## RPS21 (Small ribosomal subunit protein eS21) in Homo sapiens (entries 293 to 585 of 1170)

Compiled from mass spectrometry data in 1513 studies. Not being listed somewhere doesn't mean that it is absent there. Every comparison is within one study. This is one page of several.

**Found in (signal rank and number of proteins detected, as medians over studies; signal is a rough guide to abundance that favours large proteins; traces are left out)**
HGEK-16 gingival keratinocytes (Homo sapiens with Aggregatibacter aphrophilus) [no. 420 of 3300 (1 study)]
HepaRG cells [no. 340 of 2200 (3 studies, 280 to 740)]
tonsil [no. 520 of 5000 (1 study)]
SUIT-2 cells [no. 350 of 2300 (2 studies, 340 to 360)]
U-87 MG cells [no. 530 of 5200 (4 studies, 480 to 620)]
exocrine pancreas [no. 560 of 5800 (2 studies, 390 to 730)]
UT-7 cells [no. 560 of 5900 (1 study)]
SNU-423 cells [no. 600 of 6600 (1 study)]
RPTEC/TERT1 cells [no. 430 of 3300 (2 studies, 300 to 560)]
T cells [no. 460 of 3900 (6 studies, 120 to 730)]
Caki-2 cells [no. 340 of 2100 (2 studies, 300 to 390)]
induced regulatory T cells [no. 440 of 3500 (1 study)]
differentiated neurons [no. 430 of 3200 (1 study)]
ERα-CALUX cells [no. 520 of 4700 (1 study)]
RS4;11 cells [no. 580 of 5800 (1 study)]
SW1463 cells [no. 700 of 8600 (1 study)]
NCH82 cells [no. 390 of 2600 (1 study)]
alveolar type 2 epithelial cells [no. 390 of 2600 (1 study)]
U-937 cells [no. 530 of 4900 (7 studies, 190 to 1400)]
transplanted colon organoids [no. 520 of 4700 (1 study)]
imBMEP-A cells [no. 460 of 3500 (1 study)]
PSN1 cells [no. 720 of 8900 (1 study)]
MRC-5 cells [no. 460 of 3500 (3 studies, 140 to 1200)]
THP-1 cells [no. 510 of 4400 (20 studies, middle half 180 to 830)]
UMRC-2 cells [no. 380 of 2400 (1 study)]
WPMY-1 cells [no. 430 of 3100 (1 study)]
MCF10A cells [no. 450 of 3400 (11 studies, middle half 370 to 610)]
cultured adipocytes [no. 600 of 6000 (1 study)]
bone marrow reticulocytes [no. 320 of 1700 (1 study)]
RPE1 cells [no. 430 of 3000 (5 studies, 280 to 1400)]
iPSC-derived cardiomyocytes [no. 530 of 4600 (8 studies, middle half 270 to 600)]
HFE145 cells [no. 380 of 2400 (1 study)]
SK-N-SH cells (Homo sapiens with Japanese encephalitis virus) [no. 440 of 3200 (1 study)]
HPAC cells [no. 380 of 2400 (3 studies, 330 to 700)]
neural stem cell spheroids [no. 400 of 2600 (1 study)]
iPSC-derived astrocytes [no. 650 of 6800 (4 studies, 360 to 1800)]
SUP-T1 cells [no. 410 of 2700 (2 studies, 250 to 560)]
cardiac fibroblasts [no. 440 of 3200 (2 studies, 390 to 500)]
OKF6/TERT1 cells [no. 510 of 4100 (1 study)]
LOUCY cells [no. 480 of 3600 (1 study)]
epiretinal membrane [no. 270 of 1200 (1 study)]
H4 cells [no. 570 of 5100 (1 study)]
PLB-985 cells [no. 610 of 5900 (1 study)]
LN-229 cells [no. 350 of 2000 (2 studies, 160 to 540)]
reticulocytes [no. 270 of 1200 (1 study)]
ML-2 cells [no. 610 of 5800 (1 study)]
heart left ventricle [no. 590 of 5500 (3 studies, 570 to 1700)]
PL45 cells [no. 400 of 2500 (1 study)]
VL-17A cells [no. 620 of 6100 (1 study)]
AsPC-1 cells [no. 460 of 3200 (2 studies, 390 to 520)]
HUVEC [no. 620 of 6000 (7 studies, 220 to 1600)]
synovial fibroblasts [no. 510 of 4100 (2 studies, 200 to 820)]
PL-21 cells [no. 610 of 5700 (1 study)]
MelJuSo cells [no. 570 of 5000 (2 studies, 82 to 1100)]
786-O cells [no. 300 of 1400 (2 studies, 290 to 310)]
RCC4 cells [no. 650 of 6300 (1 study)]
U1 cells (Homo sapiens with Human immunodeficiency virus 1) [no. 660 of 6400 (1 study)]
skull [no. 530 of 4200 (2 studies, 500 to 570)]
MKN cells [no. 390 of 2200 (1 study)]
BT-474 cells [no. 650 of 6100 (3 studies, 140 to 1000)]
hepatic progenitor cells [no. 480 of 3400 (1 study)]
bone marrow leukemic blasts [no. 390 of 2200 (1 study)]
coronary artery smooth muscle cells [no. 510 of 3600 (2 studies, 460 to 550)]
U2OS cells [no. 580 of 4700 (19 studies, middle half 340 to 990)]
BEAS-2B cells [no. 420 of 2500 (3 studies, 160 to 670)]
meibomian gland carcinoma cells [no. 520 of 3800 (1 study)]
dental pulp stem cells [no. 560 of 4400 (1 study)]
H292 cells [no. 350 of 1700 (1 study)]
Capan-2 cells [no. 420 of 2400 (3 studies, 310 to 780)]
pericytes [no. 690 of 6500 (1 study)]
MO3.13 cells [no. 380 of 2000 (3 studies, 93 to 750)]
jejunal mucosa [no. 690 of 6400 (1 study)]
H1688 cells [no. 400 of 2200 (1 study)]
SW480 cells [no. 700 of 6500 (9 studies, middle half 450 to 880)]
C1R cells [no. 410 of 2200 (1 study)]
CFPAC-1 cells [no. 400 of 2200 (2 studies, 400 to 410)]
WM-266-4 cells [no. 430 of 2500 (1 study)]
memory T cells [no. 650 of 5500 (1 study)]
bone marrow mesenchymal stromal cells [no. 610 of 4800 (2 studies, 590 to 620)]
CD8+ T cells [no. 390 of 2000 (2 studies, 270 to 510)]
VCaP cells [no. 700 of 6300 (2 studies, 640 to 750)]
293T cells (Homo sapiens with Severe acute respiratory syndrome coronavirus 2) [no. 760 of 7600 (1 study)]
epithelial cells [no. 470 of 2900 (1 study)]
myoblasts (Homo sapiens with Zika virus) [no. 510 of 3300 (1 study)]
colon organoids [no. 510 of 3300 (3 studies, 260 to 1800)]
conventional CD4+ T cells [no. 480 of 3000 (1 study)]
Ishikawa cells [no. 650 of 5400 (2 studies, 430 to 870)]
HFF-1 cells [no. 610 of 4700 (4 studies, 520 to 650)]
menstrual blood-derived mesenchymal stem cells [no. 320 of 1300 (1 study)]
HMC3 cells [no. 800 of 8100 (2 studies, 80 to 1500)]
renal proximal tubular epithelial cells (Homo sapiens with BK polyomavirus) [no. 780 of 7500 (1 study)]
mature scar [no. 340 of 1400 (1 study)]
astrocytes [no. 570 of 4000 (3 studies, 220 to 1200)]
medulla-derived Silk-Ovarioids [no. 220 of 580 (1 study)]
NUGC cells [no. 430 of 2200 (1 study)]
NB4 cells [no. 640 of 4900 (2 studies, 410 to 860)]
differentiated SH-SY5Y cells [no. 330 of 1300 (1 study)]
HK-2 cells (Homo sapiens with Severe acute respiratory syndrome coronavirus 2) [no. 600 of 4300 (1 study)]
naive T cells [no. 670 of 5400 (1 study)]
iPSC-derived macrophages [no. 620 of 4500 (4 studies, 270 to 1400)]
thoracic aorta [no. 760 of 6800 (1 study)]
CD4+ CAR-T cells [no. 660 of 5100 (1 study)]
ascending colon [no. 440 of 2300 (1 study)]
A549 cells (Homo sapiens with Influenza A virus) [no. 780 of 7100 (4 studies, 130 to 1700)]
renal proximal tubular epithelial cells [no. 810 of 7500 (1 study)]
bronchial epithelial cells (Homo sapiens with Severe acute respiratory syndrome-related coronavirus) [no. 690 of 5400 (1 study)]
B cells [no. 650 of 4900 (2 studies, 120 to 1200)]
cultured cancer cells [no. 860 of 8300 (1 study)]
JeKo-1 cells [no. 700 of 5500 (1 study)]
bronchial epithelial cells [no. 580 of 3700 (3 studies, 310 to 620)]
bronchial epithelial cells (Homo sapiens with Severe acute respiratory syndrome coronavirus 2) [no. 700 of 5400 (1 study)]
ReN-derived astrocytes [no. 460 of 2300 (1 study)]
EA.hy926 cells [no. 850 of 7900 (2 studies, 200 to 1500)]
fibroblasts [no. 720 of 5700 (6 studies, 150 to 1800)]
tumor interstitial fluid [no. 450 of 2200 (1 study)]
OV231 cells [no. 810 of 7200 (1 study)]
HFE cells [no. 390 of 1700 (1 study)]
293T cells [no. 710 of 5400 (2 studies, 600 to 810)]
CuFi-5 cells [no. 580 of 3700 (1 study)]
Huh1 cells [no. 740 of 5900 (2 studies, 130 to 1300)]
CD34+ bone marrow cells [no. 620 of 4100 (1 study)]
hepatic stellate cells [no. 780 of 6400 (1 study)]
regulatory T cells [no. 540 of 3100 (1 study)]
oral squamous cell carcinoma [no. 660 of 4600 (1 study)]
SNU-475 cells [no. 310 of 1000 (1 study)]
SK-N-BE(2) cells (Homo sapiens with Human alphaherpesvirus 3) [no. 730 of 5600 (1 study)]
iPSC-derived microglia [no. 670 of 4800 (4 studies, 490 to 2200)]
SUIT-2.028 cells [no. 410 of 1700 (1 study)]
AGS cells [no. 710 of 5300 (3 studies, 240 to 1000)]
HaCaT cells (Homo sapiens with Human alphaherpesvirus 1) [no. 750 of 5800 (1 study)]
ME-1 cells [no. 750 of 5800 (1 study)]
cytotrophoblast progenitor cells [no. 540 of 2900 (1 study)]
granulosa cells [no. 630 of 4000 (4 studies, 210 to 1100)]
distal colon [no. 400 of 1600 (1 study)]
OE33 cells [no. 680 of 4600 (2 studies, 400 to 950)]
epithelium overlying fibroblastic foci [no. 500 of 2500 (1 study)]
C3A cells [no. 590 of 3400 (1 study)]
WaGa cells (Homo sapiens with Merkel cell polyomavirus) [no. 650 of 4200 (1 study)]
CD3+ T cells [no. 560 of 3100 (1 study)]
RKO cells [no. 730 of 5200 (9 studies, middle half 340 to 810)]
GP2d cells [no. 800 of 6200 (1 study)]
T47D cells [no. 660 of 4300 (8 studies, middle half 330 to 800)]
outer foreskin [no. 250 of 600 (1 study)]
THP-1 cells (Homo sapiens with Semliki Forest virus) [no. 720 of 4900 (1 study)]
lung tumor [no. 700 of 4700 (5 studies, 420 to 1500)]
fibroblastic foci [no. 460 of 2000 (2 studies, 350 to 560)]
MDA-MB-436 cells [no. 410 of 1600 (1 study)]
Purkinje cells [no. 600 of 3400 (1 study)]
ARPE-19 cells [no. 830 of 6600 (2 studies, 220 to 1400)]
lung [no. 580 of 3200 (10 studies, middle half 380 to 910)]
iPSC-derived neurons [no. 840 of 6800 (6 studies, 120 to 3400)]
hepatocyte-like cells [no. 590 of 3300 (1 study)]
pancreatic ductal adenocarcinoma cells [no. 390 of 1400 (1 study)]
SaOS-2 cells [no. 760 of 5400 (2 studies, 600 to 920)]
small airway [no. 530 of 2600 (1 study)]
HFF-1 cells (Homo sapiens with Human betaherpesvirus 5) [no. 740 of 5100 (1 study)]
HFF-1 cells (Homo sapiens with Monkeypox virus) [no. 570 of 3000 (1 study)]
MNT-1 cells [no. 790 of 5800 (2 studies, 210 to 1400)]
pancreatic stroma [no. 470 of 2000 (1 study)]
iPSC-derived skeletal muscle cells [no. 360 of 1200 (1 study)]
enteroids [no. 830 of 6300 (1 study)]
Huh7 cells (Homo sapiens with SARS coronavirus) [no. 840 of 6500 (1 study)]
A549 cells (Homo sapiens with Human adenovirus C serotype 5) [no. 790 of 5600 (1 study)]
esophageal epithelium [no. 530 of 2500 (1 study)]
SK-HEP-1 cells [no. 640 of 3600 (1 study)]
HPB-ALL cells [no. 600 of 3200 (1 study)]
prostate [no. 720 of 4700 (2 studies, 430 to 1000)]
low-grade serous ovarian carcinoma cell lines [no. 780 of 5500 (1 study)]
Kasumi-1 cells [no. 710 of 4500 (3 studies, 460 to 820)]
intermediate monocytes [no. 680 of 4100 (1 study)]
A549 cells (Homo sapiens with Severe acute respiratory syndrome coronavirus 2) [no. 680 of 4100 (4 studies, 300 to 1200)]
proximal colon [no. 420 of 1600 (1 study)]
jejunal enterocytes [no. 850 of 6200 (1 study)]
inner foreskin [no. 260 of 580 (1 study)]
T-ALL cells [no. 750 of 4800 (2 studies, 210 to 1300)]
peripheral blood leukemia cells [no. 820 of 5600 (3 studies, 720 to 890)]
HEK293T cells (Homo sapiens with Human immunodeficiency virus 2) [no. 310 of 820 (1 study)]
endometrial stromal cells [no. 390 of 1300 (1 study)]
Calu-3 cells [no. 940 of 7400 (2 studies, 190 to 1700)]
urothelial cells (Homo sapiens with BK polyomavirus) [no. 950 of 7500 (1 study)]
HCT-15 cells [no. 840 of 5900 (2 studies, 43 to 1600)]
LS180 cells [no. 1100 of 11000 (1 study)]
Calu-3 cells (Homo sapiens with Severe acute respiratory syndrome coronavirus 2) [no. 950 of 7400 (4 studies, 190 to 2100)]
epidermis [no. 480 of 1900 (3 studies, 430 to 1000)]
buccal epithelial cells [no. 230 of 440 (1 study)]
neuroblastoma cells [no. 690 of 3800 (1 study)]
bladder cancer cell lines [no. 780 of 4900 (1 study)]
PeTa cells [no. 680 of 3700 (1 study)]
pancreatic cancer cell lines [no. 670 of 3500 (1 study)]
HepAD38 cells [no. 750 of 4400 (1 study)]
AML blasts [no. 860 of 5800 (2 studies, 850 to 870)]
cortical organoids [no. 780 of 4800 (3 studies, 520 to 1400)]
colon [no. 740 of 4300 (9 studies, middle half 620 to 790)]
SiHa cells (Homo sapiens with Human papillomavirus type 16) [no. 710 of 3900 (1 study)]
bile [no. 510 of 2000 (2 studies, 410 to 610)]
LGG275 astrocytoma cells [no. 830 of 5300 (1 study)]
breast tumor [no. 640 of 3200 (9 studies, middle half 340 to 780)]
breast cell lines [no. 550 of 2300 (1 study)]
BT-549 cells [no. 880 of 5900 (4 studies, 220 to 1200)]
myoblasts [no. 590 of 2700 (2 studies, 500 to 680)]
articular cartilage [no. 700 of 3800 (2 studies, 340 to 1100)]
cancer-associated fibroblasts [no. 940 of 6700 (2 studies, 200 to 1700)]
dermal lymphatic endothelial cells [no. 780 of 4600 (1 study)]
OMM2.3 cells [no. 660 of 3300 (1 study)]
T24 cells [no. 760 of 4400 (4 studies, 320 to 2500)]
MKN45 cells [no. 570 of 2400 (1 study)]
SW480 and SW620 cells [no. 700 of 3700 (1 study)]
lung airway cells [no. 450 of 1500 (1 study)]
Hep3B2.1-7 cells [no. 940 of 6600 (1 study)]
monocyte-derived macrophages [no. 760 of 4300 (9 studies, middle half 170 to 1200)]
acute myeloid leukemia cells [no. 760 of 4300 (1 study)]
exocrine pancreas parenchyma [no. 580 of 2500 (1 study)]
451Lu cells [no. 730 of 4000 (1 study)]
peripheral blood leukocytes [no. 740 of 4100 (1 study)]
KMS-34 cells [no. 800 of 4700 (1 study)]
TEX cells [no. 960 of 6800 (1 study)]
SQ20B cells [no. 660 of 3200 (1 study)]
Ewing sarcoma cells [no. 1000 of 7300 (1 study)]
interventricular septum [no. 860 of 5400 (1 study)]
epidermal keratinocytes [no. 590 of 2600 (2 studies, 290 to 900)]
lung alveoli [no. 480 of 1700 (1 study)]
CD8+ T cell clones [no. 630 of 2800 (1 study)]
NCI-H838 cells [no. 660 of 3100 (1 study)]
urothelial cells [no. 1000 of 7500 (1 study)]
intestinal organoids [no. 410 of 1200 (2 studies, 230 to 590)]
Caco-2 cells [no. 830 of 4900 (6 studies, 150 to 1500)]
cerebral organoids [no. 900 of 5700 (8 studies, middle half 490 to 1300)]
patient-derived glioblastoma cells [no. 760 of 4100 (1 study)]
myocardium [no. 640 of 2800 (1 study)]
pluripotent stem cell-derived neurons [no. 760 of 4100 (1 study)]
KM12C cells [no. 990 of 6800 (1 study)]
Patu-T cells [no. 630 of 2800 (1 study)]
iPSC-derived endothelial cells [no. 990 of 6700 (1 study)]
SK-N-SH cells (Homo sapiens with Severe acute respiratory syndrome coronavirus 2) [no. 820 of 4600 (1 study)]
luminal progenitor cells [no. 930 of 5800 (1 study)]
induced neurons [no. 930 of 5900 (5 studies, 280 to 1200)]
bone marrow plasma cells [no. 860 of 4900 (2 studies, 78 to 1600)]
HFFF-TERT fibroblasts (Homo sapiens with Human betaherpesvirus 5) [no. 1000 of 7000 (2 studies, 980 to 1100)]
SU.86.86 cells [no. 1100 of 7900 (1 study)]
lentoid bodies [no. 1200 of 8700 (1 study)]
germinal vesicle oocytes [no. 960 of 6000 (1 study)]
oral squamous cell carcinoma tissue [no. 510 of 1700 (1 study)]
Huh7 cells (Homo sapiens with MERS coronavirus) [no. 1000 of 6900 (1 study)]
placenta [no. 500 of 1600 (3 studies, 350 to 700)]
PC-3 and PC-3M cells [no. 640 of 2600 (1 study)]
astrocytes (Homo sapiens with Human immunodeficiency virus 1 with Severe acute respiratory syndrome coronavirus 2) [no. 930 of 5600 (1 study)]
type 1 skeletal muscle fibers [no. 540 of 1900 (1 study)]
NCM460 cells [no. 460 of 1300 (1 study)]
ileal surface epithelium [no. 410 of 1100 (1 study)]
frontal cortex [no. 810 of 4100 (3 studies, 760 to 2300)]
LM3 cells [no. 910 of 5300 (1 study)]
skin [no. 680 of 2900 (13 studies, middle half 340 to 750)]
HFFF2 cells [no. 1000 of 6700 (1 study)]
JSQ-3 cells [no. 720 of 3300 (1 study)]
colorectal tumor [no. 800 of 4000 (5 studies, 160 to 1900)]
astrocytes (Homo sapiens with Severe acute respiratory syndrome coronavirus 2) [no. 940 of 5600 (1 study)]
Hs 578T cells [no. 950 of 5600 (2 studies, 630 to 1300)]
CD8+ CAR-T cells [no. 1000 of 6400 (1 study)]
kidney tubular epithelial cells [no. 1200 of 9200 (1 study)]
adipocytes [no. 780 of 3700 (2 studies, 300 to 1300)]
duodenum [no. 470 of 1300 (2 studies, 360 to 570)]
C-28/I2 cells [no. 790 of 3800 (1 study)]
SK-MEL-28 cells [no. 1100 of 7000 (2 studies, 440 to 1700)]
small intestine epithelium [no. 380 of 890 (1 study)]
tumor [no. 1000 of 6200 (1 study)]
hepatocytes [no. 760 of 3500 (7 studies, 440 to 1500)]
dorsolateral prefrontal cortex [no. 690 of 2800 (1 study)]
HFFF2 cells (Homo sapiens with Human betaherpesvirus 5) [no. 1100 of 6800 (1 study)]
skin tumor [no. 1000 of 6500 (1 study)]
GAMG cells [no. 1100 of 7000 (2 studies, 500 to 1700)]
peripheral blood AML blasts [no. 960 of 5500 (1 study)]
LN-18 cells [no. 620 of 2300 (1 study)]
mesangial cells [no. 1100 of 6800 (1 study)]
type 2 skeletal muscle fibers [no. 570 of 1900 (1 study)]
A431/CCKBR cells [no. 780 of 3500 (1 study)]
fibroblasts (Homo sapiens with human cytomegalovirus) [no. 1100 of 6600 (1 study)]
colon submucosa/wall [no. 720 of 3000 (1 study)]
PANC-1 and stellate cell co-culture [no. 620 of 2200 (1 study)]
chorionic villi [no. 510 of 1500 (1 study)]
monocyte-derived dendritic cells [no. 610 of 2100 (1 study)]
gingiva [no. 500 of 1400 (1 study)]
pancreatic neuroendocrine neoplasm [no. 1100 of 7000 (1 study)]
high-grade glioma [no. 780 of 3500 (2 studies, 530 to 1000)]
2102Ep cells [no. 760 of 3200 (1 study)]
A-498 cells [no. 980 of 5300 (2 studies, 360 to 1600)]
lung microvascular endothelial cells [no. 910 of 4600 (1 study)]
TT cells [no. 1200 of 8100 (1 study)]
HCA2 fibroblasts [no. 600 of 2000 (1 study)]
nasal epithelium ALI culture [no. 890 of 4300 (1 study)]
MRC-5 cells (Homo sapiens with Simian adenovirus Y25 with Severe acute respiratory syndrome coronavirus 2) [no. 1100 of 5900 (1 study)]
alveoli [no. 510 of 1400 (1 study)]
NCI-H1568 cells [no. 1200 of 7200 (1 study)]
nasal epithelium ALI culture (Homo sapiens with Severe acute respiratory syndrome coronavirus 2) [no. 900 of 4300 (1 study)]